Title: Caenorhabditis elegans brf-1 – BRF (Transcription factor) homolog [A0A131MCT5]

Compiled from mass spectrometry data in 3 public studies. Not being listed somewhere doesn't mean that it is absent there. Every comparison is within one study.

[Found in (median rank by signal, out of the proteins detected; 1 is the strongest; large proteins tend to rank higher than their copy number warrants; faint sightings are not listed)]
young adult — no. 3200 of 5400 (1 study)

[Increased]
ufd-3 mutant vs wild type [whole Caenorhabditis elegans worms]: 2.8-fold (n=3)
day 5 vs day 1 of adulthood, wild type [whole adult C. elegans worms]: 2-fold (n=4)

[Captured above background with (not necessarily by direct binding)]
UFD-3 TurboID pull-down vs no TurboID control [streptavidin pull-downs from Caenorhabditis elegans worms]: quantified only in UFD-3 TurboID (n=3)